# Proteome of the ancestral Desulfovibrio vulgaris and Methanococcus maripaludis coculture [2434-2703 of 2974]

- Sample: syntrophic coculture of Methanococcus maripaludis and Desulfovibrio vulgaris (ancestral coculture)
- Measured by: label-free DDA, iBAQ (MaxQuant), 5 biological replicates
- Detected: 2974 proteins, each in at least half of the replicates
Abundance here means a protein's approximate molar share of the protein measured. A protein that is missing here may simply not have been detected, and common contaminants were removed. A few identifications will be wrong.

Rank	Gene name	Description	Matched species	Share (ppm)	Seen in
2434	tolQ-1	TolQ protein	Nitratidesulfovibrio vulgaris	6.8	4/5
2435	MMP0685	SAM (And some other nucleotide) binding motif:N-6 Adenine-specific DNA methylase	Methanococcus maripaludis	6.8	4/5
2436	DVUA0147	ABC transporter substrate-binding protein	Nitratidesulfovibrio vulgaris	6.8	5/5
2437	MMP0543	Chorismate-pyruvate lyase	Methanococcus maripaludis	6.8	5/5
2438	MMP0885	TPR repeat:ATP/GTP-binding site motif A (P-loop)	Methanococcus maripaludis	6.8	5/5
2439	MMP0922	Possible phage infection protein	Methanococcus maripaludis	6.8	4/5
2440	MMP1282	UPF0200 protein MMP1282	Methanococcus maripaludis	6.7	5/5
2441	DVU_2638	Conserved domain protein	Nitratidesulfovibrio vulgaris	6.7	5/5
2442	DVU_2491	ABC transporter, ATP-binding protein	Nitratidesulfovibrio vulgaris	6.7	5/5
2443	MMP0755	ATP/GTP-binding site motif A (P-loop)	Methanococcus maripaludis	6.7	5/5
2444	DVU_1033	Competence/damage-inducible protein CinA protein, truncation	Nitratidesulfovibrio vulgaris	6.6	5/5
2445	DVU_3192	Glycosyl transferase, group 1 family protein	Nitratidesulfovibrio vulgaris	6.6	5/5
2446	MMP0352	UDP-N-acetylglucosamine 3-dehydrogenase	Methanococcus maripaludis	6.6	5/5
2447	DVU_0499	Secondary thiamine-phosphate synthase enzyme	Nitratidesulfovibrio vulgaris	6.6	4/5
2448	MMP1346	Basic helix-loop-helix dimerization domain bHLH	Methanococcus maripaludis	6.6	5/5
2449	bioF	8-amino-7-oxononanoate synthase	Methanococcus maripaludis	6.6	5/5
2450	purU	Formyltetrahydrofolate deformylase	Nitratidesulfovibrio vulgaris	6.5	5/5
2451	MMP1253	ARMT1-like_dom domain-containing protein	Methanococcus maripaludis	6.5	5/5
2452	livF	High-affinity branched-chain amino acid ABC transporter, ATP-binding protein	Nitratidesulfovibrio vulgaris	6.5	5/5
2453	DVU_2963	Response regulator	Nitratidesulfovibrio vulgaris	6.5	5/5
2454	DVU_3089	Uncharacterized protein	Nitratidesulfovibrio vulgaris	6.4	4/5
2455	cbiKc	Sirohydrochlorin cobaltochelatase CbiKC	Nitratidesulfovibrio vulgaris	6.4	5/5
2456	DVU_0865	Zinc metalloprotease	Nitratidesulfovibrio vulgaris	6.4	5/5
2457	DVU_0771	Molybdenum-pterin binding domain protein/site-specific recombinase, phage integrase family	Nitratidesulfovibrio vulgaris	6.4	5/5
2458	suhB	Inositol-1-monophosphatase	Nitratidesulfovibrio vulgaris	6.4	5/5
2459	hat	tRNA uridine(34) acetyltransferase	Methanococcus maripaludis	6.4	5/5
2460	hydA	Periplasmic [Fe] hydrogenase large subunit	Nitratidesulfovibrio vulgaris	6.3	5/5
2461	DVU_0525	Transcriptional regulator, MarR family	Nitratidesulfovibrio vulgaris	6.3	5/5
2462	ubiX	Flavin prenyltransferase UbiX	Methanococcus maripaludis	6.3	5/5
2463	MMP0783	N-acetyltransferase domain-containing protein	Methanococcus maripaludis	6.3	5/5
2464	DVU_1190	Sensory box/GGDEF domain/EAL domain protein	Nitratidesulfovibrio vulgaris	6.3	5/5
2465	mreC	Cell shape-determining protein MreC	Nitratidesulfovibrio vulgaris	6.2	4/5
2466	DVU_2353	Glycosyl transferase, group 2 family protein	Nitratidesulfovibrio vulgaris	6.2	5/5
2467	MMP0353	UDP-ManNAc 6-dehydrogenase	Methanococcus maripaludis	6.2	5/5
2468	DVU_0436	Transcriptional regulator, TetR family	Nitratidesulfovibrio vulgaris	6.2	5/5
2469	MMP0455	Probable amino-acid ABC transporter	Methanococcus maripaludis	6.2	5/5
2470	DVU_0527	dTTP/UTP pyrophosphatase	Nitratidesulfovibrio vulgaris	6.2	4/5
2471	lipB	Octanoyltransferase	Nitratidesulfovibrio vulgaris	6.2	5/5
2472	DVU_0852	Extracellular solute-binding protein, putative	Nitratidesulfovibrio vulgaris	6.1	4/5
2473	DVU_2967	Histidine kinase	Nitratidesulfovibrio vulgaris	6.1	4/5
2474	MMP1497	Uncharacterized protein	Methanococcus maripaludis	6.1	5/5
2475	DVU_1356	HD domain protein	Nitratidesulfovibrio vulgaris	6.1	5/5
2476	DVU_3017	Conserved domain protein	Nitratidesulfovibrio vulgaris	6.1	5/5
2477	MMP0402	Conserved hypothetical Archael protein	Methanococcus maripaludis	6.1	5/5
2478	dtd	D-aminoacyl-tRNA deacylase	Nitratidesulfovibrio vulgaris	6	4/5
2479	DVU_1049	ABC transporter, ATP-binding protein	Nitratidesulfovibrio vulgaris	6	5/5
2480	DVU_2933	Response regulator/sensory box/HDIG domain protein	Nitratidesulfovibrio vulgaris	6	5/5
2481	MMP1578	Nicotinamide-nucleotide adenylyltransferase	Methanococcus maripaludis	6	5/5
2482	DVU_0635	Dolichyl-phosphate-mannose-protein mannosyltransferase family protein	Nitratidesulfovibrio vulgaris	5.9	5/5
2483	MMP0374	PINc domain-containing protein	Methanococcus maripaludis	5.9	4/5
2484	DVU_3021	HDIG domain protein	Nitratidesulfovibrio vulgaris	5.9	5/5
2485	rnfE	Ion-translocating oxidoreductase complex subunit E	Nitratidesulfovibrio vulgaris	5.9	4/5
2486	MMP0488	Low molecular weight phosphotyrosine protein phosphatase	Methanococcus maripaludis	5.9	4/5
2487	dnaE	DNA-directed DNA polymerase	Nitratidesulfovibrio vulgaris	5.9	5/5
2488	dnaB	DNA polymerase	Methanococcus maripaludis	5.9	5/5
2489	DVU_1410	Conserved domain protein	Nitratidesulfovibrio vulgaris	5.9	5/5
2490	MMP0415	Probable bifunctional tRNA threonylcarbamoyladenosine biosynthesis protein	Methanococcus maripaludis	5.9	5/5
2491	DVU_0303	MalT-like TPR region domain-containing protein	Nitratidesulfovibrio vulgaris	5.9	5/5
2492	MMP0546	Protein MMP0546	Methanococcus maripaludis	5.9	5/5
2493	mptN	Tetrahydromethanopterin:alpha-L-glutamate ligase	Methanococcus maripaludis	5.9	5/5
2494	DVU_2746	Diaminopimelate epimerase	Nitratidesulfovibrio vulgaris	5.8	5/5
2495	DVU_2384	ABC transporter, periplasmic substrate-binding protein	Nitratidesulfovibrio vulgaris	5.8	5/5
2496	bioA	Adenosylmethionine-8-amino-7-oxononanoate aminotransferase	Methanococcus maripaludis	5.8	5/5
2497	DVU_0101	Methlytransferase, UbiE/COQ5 family	Nitratidesulfovibrio vulgaris	5.8	5/5
2498	MMP0403	Conserved hypothetical Archael protein	Methanococcus maripaludis	5.8	5/5
2499	pyrC	Dihydroorotase	Methanococcus maripaludis	5.8	5/5
2500	rsmA	Ribosomal RNA small subunit methyltransferase A	Nitratidesulfovibrio vulgaris	5.8	5/5
2501	infB	Probable translation initiation factor IF-2	Methanococcus maripaludis	5.8	5/5
2502	DVU_1225	Uncharacterized protein	Nitratidesulfovibrio vulgaris	5.8	5/5
2503	DVU_0923	Endoribonuclease, L-PSP family	Nitratidesulfovibrio vulgaris	5.8	4/5
2504	DVU_1183	HD domain protein	Nitratidesulfovibrio vulgaris	5.7	5/5
2505	DVU_0731	BPL_N domain-containing protein	Nitratidesulfovibrio vulgaris	5.7	5/5
2506	MMP1303	Histidine kinase	Methanococcus maripaludis	5.7	5/5
2507	DVU_0993	Uncharacterized protein	Nitratidesulfovibrio vulgaris	5.7	3/5
2508	DVU_0059	AcrB/AcrD/AcrF family protein	Nitratidesulfovibrio vulgaris	5.7	5/5
2509	DVU_1036	TVP38/TMEM64 family membrane protein	Nitratidesulfovibrio vulgaris	5.7	4/5
2510	MMP0666	Na+/Pi-cotransporter related protein	Methanococcus maripaludis	5.6	5/5
2511	ehbQ	ACT domain-containing protein	Methanococcus maripaludis	5.6	5/5
2512	MMP0213	Triphosphoribosyl-dephospho-CoA synthetase related protein	Methanococcus maripaludis	5.6	5/5
2513	MMP0150	16S rRNA aminocarboxypropyltransferase	Methanococcus maripaludis	5.6	4/5
2514	DVU_0139	Histidine kinase	Nitratidesulfovibrio vulgaris	5.6	4/5
2515	DVU_2051	Uncharacterized protein	Nitratidesulfovibrio vulgaris	5.6	5/5
2516	DVU_2319	Transcriptional regulator domain protein	Nitratidesulfovibrio vulgaris	5.5	5/5
2517	hemD	Uroporphyrinogen-III synthase	Methanococcus maripaludis	5.5	4/5
2518	pcm	Protein-L-isoaspartate O-methyltransferase	Nitratidesulfovibrio vulgaris	5.5	4/5
2519	MMP1600	Ribosomal protein S6 modification enzyme (Glutaminyl transferase) related	Methanococcus maripaludis	5.5	5/5
2520	DVUA0036	TPR domain protein	Nitratidesulfovibrio vulgaris	5.5	5/5
2521	ccmC	Heme exporter protein C	Nitratidesulfovibrio vulgaris	5.5	4/5
2522	MMP0557	UPF0146 protein MMP0557	Methanococcus maripaludis	5.4	4/5
2523	coaBC	Coenzyme A biosynthesis bifunctional protein CoaBC	Methanococcus maripaludis	5.4	5/5
2524	fliG	Flagellar motor switch protein FliG	Nitratidesulfovibrio vulgaris	5.4	5/5
2525	DVU_2941	CxxC_CXXC_SSSS domain-containing protein	Nitratidesulfovibrio vulgaris	5.4	4/5
2526	MMP1648	Phytoene dehydrogenase-like protein	Methanococcus maripaludis	5.3	5/5
2527	DVU_3046	Glycosyl transferase, group 1 family protein	Nitratidesulfovibrio vulgaris	5.3	5/5
2528	DVU_2841	Type II restriction endonuclease, putative	Nitratidesulfovibrio vulgaris	5.3	5/5
2529	DVU_3019	Radical SAM/B12 binding domain protein	Nitratidesulfovibrio vulgaris	5.3	5/5
2530	DVU_0049	OmpA family protein	Nitratidesulfovibrio vulgaris	5.3	5/5
2531	DVU_1962	Methyl-accepting chemotaxis protein	Nitratidesulfovibrio vulgaris	5.3	5/5
2532	cobL	Precorrin-6Y C5,15-methyltransferase (Decarboxylating)	Nitratidesulfovibrio vulgaris	5.3	5/5
2533	rnp2	Ribonuclease P protein component 2	Methanococcus maripaludis	5.3	5/5
2534	DVU_1235	Uncharacterized protein	Nitratidesulfovibrio vulgaris	5.3	5/5
2535	cheB	Protein-glutamate methylesterase/protein-glutamine glutaminase	Methanococcus maripaludis	5.3	5/5
2536	DVU_2620	Dienelactone hydrolase	Nitratidesulfovibrio vulgaris	5.2	5/5
2537	DVU_1958	Histidine kinase	Nitratidesulfovibrio vulgaris	5.2	5/5
2538	DVU_2842	Cytosine-specific methyltransferase	Nitratidesulfovibrio vulgaris	5.2	3/5
2539	MMP0188	2-(3-amino-3-carboxypropyl)histidine synthase	Methanococcus maripaludis	5.2	5/5
2540	MMP1610	Uncharacterized protein	Methanococcus maripaludis	5.2	4/5
2541	glnD	Bifunctional uridylyltransferase/uridylyl-removing enzyme	Nitratidesulfovibrio vulgaris	5.1	5/5
2542	engB	Probable GTP-binding protein EngB	Methanococcus maripaludis	5.1	5/5
2543	DVUA0122	Type III secretion system protein, YscR family	Nitratidesulfovibrio vulgaris	5.1	5/5
2544	DVU_1877	Polysaccharide deacetylase family protein	Nitratidesulfovibrio vulgaris	5.1	5/5
2545	MMP0905	PK_C domain-containing protein	Methanococcus maripaludis	5.1	3/5
2546	DVU_0826	Glycolate oxidase, iron-sulfur subunit, putative	Nitratidesulfovibrio vulgaris	5.1	5/5
2547	DVU_2839	Antitoxin SocA-like Panacea domain-containing protein	Nitratidesulfovibrio vulgaris	5.1	5/5
2548	cas1	CRISPR-associated endonuclease Cas1	Nitratidesulfovibrio vulgaris	5.1	5/5
2549	hisA	1-(5-phosphoribosyl)-5-[(5-phosphoribosylamino)methylideneamino] imidazole-4-carboxamide isomerase	Methanococcus maripaludis	5.1	5/5
2550	MMP0689	Xanthine/uracil permease family	Methanococcus maripaludis	5.1	4/5
2551	DVU_1061	Glycosyl transferase, group 1 family protein	Nitratidesulfovibrio vulgaris	5	4/5
2552	DVU_0972	HD domain protein	Nitratidesulfovibrio vulgaris	5	5/5
2553	DVU_2233	AB hydrolase-1 domain-containing protein	Nitratidesulfovibrio vulgaris	5	5/5
2554	DVU_0660	Phosphoesterase	Nitratidesulfovibrio vulgaris	5	5/5
2555	DVU_2947	Anaerobic ribonucleoside-triphosphate reductase, putative	Nitratidesulfovibrio vulgaris	5	5/5
2556	ispE	4-diphosphocytidyl-2-C-methyl-D-erythritol kinase	Nitratidesulfovibrio vulgaris	5	5/5
2557	mviN-2	Probable lipid II flippase MurJ	Nitratidesulfovibrio vulgaris	5	4/5
2558	DVU_3265	Tartrate dehydratase beta subunit, putative	Nitratidesulfovibrio vulgaris	5	5/5
2559	DVU_0653	Sigma-54 dependent transcriptional regulator, putative/response regulator	Nitratidesulfovibrio vulgaris	5	5/5
2560	DVU_1520	Uncharacterized protein	Nitratidesulfovibrio vulgaris	5	5/5
2561	MMP0496	Archaeal glutamate synthase	Methanococcus maripaludis	4.9	4/5
2562	DVU_2909	Transcriptional regulator, MarR family	Nitratidesulfovibrio vulgaris	4.9	4/5
2563	DVU_0482	Sensory box histidine kinase/response regulator	Nitratidesulfovibrio vulgaris	4.9	5/5
2564	MMP1332	NAD binding site:FAD-dependent pyridine nucleotide-disulphide oxidoreductase	Methanococcus maripaludis	4.9	5/5
2565	DVU_0256	ATP-dependent RNA helicase, DEAD/DEAH box family	Nitratidesulfovibrio vulgaris	4.9	5/5
2566	fwdH	Tungsten containing formylmethanofuran dehydrogenase, subunit H	Methanococcus maripaludis	4.8	4/5
2567	DVU_0534	Protein DVU_0534	Nitratidesulfovibrio vulgaris	4.8	5/5
2568	DVU_0805	Amino acid-binding protein	Nitratidesulfovibrio vulgaris	4.8	5/5
2569	aroD	3-dehydroquinate dehydratase	Methanococcus maripaludis	4.8	5/5
2570	DVU_0039	C4-type zinc finger protein, DksA/TraR family	Nitratidesulfovibrio vulgaris	4.8	4/5
2571	DVU_3310	ATP-dependent RNA helicase, DEAD/DEAH family	Nitratidesulfovibrio vulgaris	4.7	5/5
2572	aspB-like1	DegT/DnrJ/EryC1/StrS aminotransferase	Methanococcus maripaludis	4.7	5/5
2573	DVU_1019	Conserved domain protein	Nitratidesulfovibrio vulgaris	4.7	5/5
2574	MMP1268	Uncharacterized protein	Methanococcus maripaludis	4.7	5/5
2575	nspC	Carboxynorspermidine/carboxyspermidine decarboxylase	Nitratidesulfovibrio vulgaris	4.7	5/5
2576	DVU_1955	TPR domain protein	Nitratidesulfovibrio vulgaris	4.7	5/5
2577	MMP0534	Small-conductance mechanosensitive channel	Methanococcus maripaludis	4.6	4/5
2578	DVU_2737	RNA methyltransferase, TrmH family	Nitratidesulfovibrio vulgaris	4.6	4/5
2579	MMP0017	Radical SAM core domain-containing protein	Methanococcus maripaludis	4.6	4/5
2580	MMP1644	Conserved hypothetical archaeal protein	Methanococcus maripaludis	4.6	4/5
2581	DVU_0745	ABC transporter, periplasmic substrate-binding protein	Nitratidesulfovibrio vulgaris	4.6	5/5
2582	MMP0428	Vanadium nitrogenase-associated related protein N	Methanococcus maripaludis	4.6	5/5
2583	DVU_1956	Heptosyltransferase family protein	Nitratidesulfovibrio vulgaris	4.6	5/5
2584	DVU_0588	Formate dehydrogenase, beta subunit, putative	Nitratidesulfovibrio vulgaris	4.6	5/5
2585	DVUA0063	Orn/DAP/Arg family decarboxylase	Nitratidesulfovibrio vulgaris	4.6	5/5
2586	MMP1225	Amino acid ABC-type transporter related protein	Methanococcus maripaludis	4.6	4/5
2587	wecC	UDP-N-acetyl-D-mannosamine dehydrogenase	Methanococcus maripaludis	4.5	5/5
2588	frcA	Coenzyme F420-reducing hydrogenase subunit alpha	Methanococcus maripaludis	4.5	5/5
2589	DVU_1943	Uncharacterized protein	Nitratidesulfovibrio vulgaris	4.5	4/5
2590	DVUA0130	CRISPR-associated protein, CT1134 family	Nitratidesulfovibrio vulgaris	4.5	5/5
2591	DVU_0294	Glycosyl transferase, group 2 family protein	Nitratidesulfovibrio vulgaris	4.5	5/5
2592	acsA	Acetyl-coenzyme A synthetase	Nitratidesulfovibrio vulgaris	4.5	5/5
2593	DVUA0087	Histidine kinase	Nitratidesulfovibrio vulgaris	4.5	5/5
2594	priA	Primosomal protein N	Nitratidesulfovibrio vulgaris	4.5	5/5
2595	cdhA	Acetyl-CoA decarbonylase/synthase complex subunit alpha	Methanococcus maripaludis	4.5	5/5
2596	fucA	L-fuculose phosphate aldolase	Methanococcus maripaludis	4.5	4/5
2597	DVU_0827	Glycolate oxidase, subunit GlcD, putative	Nitratidesulfovibrio vulgaris	4.4	5/5
2598	MMP0192	Uncharacterized protein	Methanococcus maripaludis	4.4	3/5
2599	DVU_1999	Sulfate transporter family protein	Nitratidesulfovibrio vulgaris	4.4	5/5
2600	DVU_1181	Response regulator	Nitratidesulfovibrio vulgaris	4.4	5/5
2601	DVU_2025	BREX system P-loop protein BrxC	Nitratidesulfovibrio vulgaris	4.4	5/5
2602	DVU_2062	DNA helicase	Nitratidesulfovibrio vulgaris	4.4	5/5
2603	truD1	Probable tRNA pseudouridine synthase D 1	Methanococcus maripaludis	4.4	5/5
2604	trmFO	Methylenetetrahydrofolate--tRNA-(uracil-5-)-methyltransferase TrmFO	Nitratidesulfovibrio vulgaris	4.3	5/5
2605	MMP0941	Phosphoadenosine phosphosulfate sulfotransferase putative	Methanococcus maripaludis	4.3	4/5
2606	proV	CBS domain:ATP/GTP-binding site motif A (P-loop):ABC transporter:AAA ATPase	Methanococcus maripaludis	4.3	5/5
2607	MMP1395	Helix-hairpin-helix motif:DEAD/DEAH box helicase:Helicase, C-terminal:Helix-hairpin-helix DNA-binding, class 1:ERCC4 domain	Methanococcus maripaludis	4.3	5/5
2608	cmd	Carboxymuconolactone decarboxylase:Alkylhydroperoxidase AhpD core domain	Methanococcus maripaludis	4.3	4/5
2609	DVU_2646	1-aminocyclopropane-1-carboxylate deaminase	Nitratidesulfovibrio vulgaris	4.3	5/5
2610	fmdC	Formylmethanofuran dehydrogenase	Methanococcus maripaludis	4.3	5/5
2611	MMP0678	Putative HTH-type transcriptional regulatory protein MMP0678	Methanococcus maripaludis	4.3	5/5
2612	mnmA	tRNA-specific 2-thiouridylase MnmA	Nitratidesulfovibrio vulgaris	4.2	3/5
2613	DVU_0299	Anaerobic ribonucleoside-triphosphate reductase, putative	Nitratidesulfovibrio vulgaris	4.2	5/5
2614	DVU_2396	Alcohol dehydrogenase, iron-containing	Nitratidesulfovibrio vulgaris	4.2	5/5
2615	DVU_0440	UPF0597 protein DVU_0440	Nitratidesulfovibrio vulgaris	4.2	5/5
2616	pomB	Chemotaxis protein PomB	Nitratidesulfovibrio vulgaris	4.2	5/5
2617	DVU_2021	GTP-binding signal recognition particle	Nitratidesulfovibrio vulgaris	4.2	5/5
2618	DVU_0897	RNA modification enzyme, MiaB-family	Nitratidesulfovibrio vulgaris	4.1	5/5
2619	DVU_0484	ABC transporter, ATP-binding protein	Nitratidesulfovibrio vulgaris	4.1	4/5
2620	MMP1713	Conserved hypothetical archaeal protein	Methanococcus maripaludis	4.1	3/5
2621	DVUA0104	Type III secretion inner membrane protein, HrcV family	Nitratidesulfovibrio vulgaris	4.1	5/5
2622	MMP0464	Uncharacterized protein	Methanococcus maripaludis	4.1	4/5
2623	recD2	ATP-dependent RecD-like DNA helicase	Nitratidesulfovibrio vulgaris	4.1	5/5
2624	DVUA0119	Type 3 secretion system ATPase	Nitratidesulfovibrio vulgaris	4.1	5/5
2625	DVU_1340	Transcriptional regulator, Fur family	Nitratidesulfovibrio vulgaris	4.1	5/5
2626	trpG	Anthranilate synthase component II	Methanococcus maripaludis	4.1	5/5
2627	DVU_2633	Transcriptional regulator, putative	Nitratidesulfovibrio vulgaris	4.1	5/5
2628	DVU_2911	Hemolysin A	Nitratidesulfovibrio vulgaris	4	4/5
2629	MMP0053	Dinuclear metal center YbgI/SA1388 family protein	Methanococcus maripaludis	4	3/5
2630	MMP1386	Hydrophobic protein (TIGR00341 family)	Methanococcus maripaludis	4	4/5
2631	DVU_3018	Radical SAM domain protein	Nitratidesulfovibrio vulgaris	4	5/5
2632	comC	L-sulfolactate dehydrogenase/(S)-hydroxyglutaric acid dehydrogenase	Methanococcus maripaludis	4	5/5
2633	DVU_0347	Transferase, hexapeptide repeat family	Nitratidesulfovibrio vulgaris	4	4/5
2634	lysA-2	Diaminopimelate decarboxylase	Nitratidesulfovibrio vulgaris	4	5/5
2635	metE	5-methyltetrahydropteroyltriglutamate--homocystei ne S-methyltransferase	Methanococcus maripaludis	4	5/5
2636	DVU_1672	DUF374 domain-containing protein	Nitratidesulfovibrio vulgaris	4	5/5
2637	DVU_1070	Branched chain amino acid ABC transporter, ATP-binding protein	Nitratidesulfovibrio vulgaris	4	5/5
2638	coaE	Dephospho-CoA kinase	Nitratidesulfovibrio vulgaris	3.9	5/5
2639	DVU_2960	Sigma-54 dependent transcriptional regulator	Nitratidesulfovibrio vulgaris	3.9	5/5
2640	DVU_2805	Cobalamin synthesis protein/P47K family	Nitratidesulfovibrio vulgaris	3.9	5/5
2641	DVU_1478	Uncharacterized protein	Nitratidesulfovibrio vulgaris	3.9	4/5
2642	DVUA0019	Site-specific DNA-methyltransferase (adenine-specific)	Nitratidesulfovibrio vulgaris	3.9	5/5
2643	lytS	Histidine kinase	Nitratidesulfovibrio vulgaris	3.9	5/5
2644	DVU_2210	TPR domain protein	Nitratidesulfovibrio vulgaris	3.9	5/5
2645	queH	Epoxyqueuosine reductase QueH	Nitratidesulfovibrio vulgaris	3.9	5/5
2646	dadD	5'-deoxyadenosine deaminase	Methanococcus maripaludis	3.9	5/5
2647	DVU_0383	Cytochrome c domain-containing protein	Nitratidesulfovibrio vulgaris	3.9	4/5
2648	DVU_0679	Sigma-54 dependent transcriptional regulator/response regulator	Nitratidesulfovibrio vulgaris	3.9	5/5
2649	DVU_2127	von Willebrand factor type A domain protein	Nitratidesulfovibrio vulgaris	3.8	5/5
2650	DVU_0054	Dihydrouridine synthase family protein	Nitratidesulfovibrio vulgaris	3.8	5/5
2651	DVU_3131	Transcriptional regulator, putative	Nitratidesulfovibrio vulgaris	3.8	5/5
2652	DVU_2968	Histidine kinase	Nitratidesulfovibrio vulgaris	3.8	5/5
2653	MMP0976	Thymidylate synthase	Methanococcus maripaludis	3.8	4/5
2654	DVU_1003	DnaJ domain protein	Nitratidesulfovibrio vulgaris	3.7	4/5
2655	prmC	Release factor glutamine methyltransferase	Nitratidesulfovibrio vulgaris	3.7	4/5
2656	DVU_0151	HAMP domain/sigma-54 interaction domain protein	Nitratidesulfovibrio vulgaris	3.7	5/5
2657	MMP0305	Oxidoreductase family member subunit beta	Methanococcus maripaludis	3.7	5/5
2658	DVU_0245	Protein phosphatase, putative	Nitratidesulfovibrio vulgaris	3.7	5/5
2659	DVU_0636	Response regulator/GGDEF domain protein	Nitratidesulfovibrio vulgaris	3.7	5/5
2660	uvrB	UvrABC system protein B	Methanococcus maripaludis	3.7	5/5
2661	MMP1317	Uncharacterized protein	Methanococcus maripaludis	3.7	5/5
2662	DVU_2568	Peptidase, M20/M25/M40 family	Nitratidesulfovibrio vulgaris	3.7	5/5
2663	MMP0718	Uncharacterized protein	Methanococcus maripaludis	3.6	3/5
2664	DVU_3165	Conserved domain protein	Nitratidesulfovibrio vulgaris	3.6	5/5
2665	DVU_3336	Potassium channel histidine kinase domain protein/universal stress protein	Nitratidesulfovibrio vulgaris	3.6	5/5
2666	DVU_1139	Bacteriophage DNA transposition B protein, putative	Nitratidesulfovibrio vulgaris	3.6	5/5
2667	DVU_1116	Phage major capsid protein E	Nitratidesulfovibrio vulgaris	3.6	5/5
2668	MMP0039	T2SSF domain-containing protein	Methanococcus maripaludis	3.6	3/5
2669	ehaH	Putative transmembrane subunit of a hydrogenase	Methanococcus maripaludis	3.6	4/5
2670	mutY	Adenine DNA glycosylase	Nitratidesulfovibrio vulgaris	3.6	5/5
2671	DVU_3006	Polysaccharide biosynthesis protein/methyltransferase, putative	Nitratidesulfovibrio vulgaris	3.6	5/5
2672	MMP1239	NAD_synthase domain-containing protein	Methanococcus maripaludis	3.6	5/5
2673	arfB	2-amino-5-formylamino-6-ribosylaminopyrimidin-4(3H)-one 5'-monophosphate deformylase	Methanococcus maripaludis	3.5	4/5
2674	cobB-2	Cobyrinate a,c-diamide synthase	Nitratidesulfovibrio vulgaris	3.5	3/5
2675	DVU_1772	Pyridine nucleotide-disulfide oxidoreductase	Nitratidesulfovibrio vulgaris	3.5	5/5
2676	DVU_3203	DNA polymerase III, delta prime subunit, putative	Nitratidesulfovibrio vulgaris	3.5	5/5
2677	MMP0932	Probable chemotaxis-related protein	Methanococcus maripaludis	3.5	3/5
2678	MMP0304	N-glycosylase/DNA lyase	Methanococcus maripaludis	3.5	5/5
2679	map	Methionine aminopeptidase	Methanococcus maripaludis	3.5	3/5
2680	manB	Phosphoglucomutase/phosphomannomutase	Methanococcus maripaludis	3.5	5/5
2681	DVU_1663	Permease, putative	Nitratidesulfovibrio vulgaris	3.4	3/5
2682	DVU_0612	STAS domain protein	Nitratidesulfovibrio vulgaris	3.4	5/5
2683	MMP0334	rRNA methyltransferase related protein	Methanococcus maripaludis	3.4	5/5
2684	tiaS	tRNA(Ile2) 2-agmatinylcytidine synthetase TiaS	Methanococcus maripaludis	3.4	3/5
2685	MMP0078	4Fe-4S ferredoxin-type domain-containing protein	Methanococcus maripaludis	3.4	5/5
2686	DVU_3000	Capsule polysaccharide biosynthesis protein	Nitratidesulfovibrio vulgaris	3.4	5/5
2687	DVU_0647	Iron compound ABC transporter, periplasmic iron compount-binding protein, putative	Nitratidesulfovibrio vulgaris	3.4	5/5
2688	MMP0950	Uncharacterized protein	Methanococcus maripaludis	3.4	5/5
2689	MMP0523	ABC transporter ATP-binding protein	Methanococcus maripaludis	3.4	5/5
2690	vorA	2-oxoisovalerate oxidoreductase subunit alpha	Methanococcus maripaludis	3.4	5/5
2691	DVU_2432	Sensory box/GGDEF domain/EAL domain protein	Nitratidesulfovibrio vulgaris	3.3	5/5
2692	MMP1170	Glycosyl transferase, family 2	Methanococcus maripaludis	3.3	3/5
2693	DVU_2684	Type IV pilus assembly PilZ	Nitratidesulfovibrio vulgaris	3.3	5/5
2694	DVUA0121	Type III secretion system protein, YopQ family	Nitratidesulfovibrio vulgaris	3.3	5/5
2695	DVU_2931	Histidine kinase	Nitratidesulfovibrio vulgaris	3.3	5/5
2696	epdB	Minor structural pilin EpdB	Methanococcus maripaludis	3.3	3/5
2697	DVU_1270	Twitching motility protein	Nitratidesulfovibrio vulgaris	3.3	4/5
2698	MMP1057	Uncharacterized protein	Methanococcus maripaludis	3.3	4/5
2699	DVU_1055	Heptosyltransferase family protein	Nitratidesulfovibrio vulgaris	3.3	4/5
2700	trpE	Anthranilate synthase component 1	Methanococcus maripaludis	3.3	5/5
2701	MMP0840	Transcriptional regulator, TetR Family Member	Methanococcus maripaludis	3.2	5/5
2702	MMP0453	Zinc metalloprotease	Methanococcus maripaludis	3.2	4/5
2703	fliI	Flagellum-specific ATP synthase FliI	Nitratidesulfovibrio vulgaris	3.2	5/5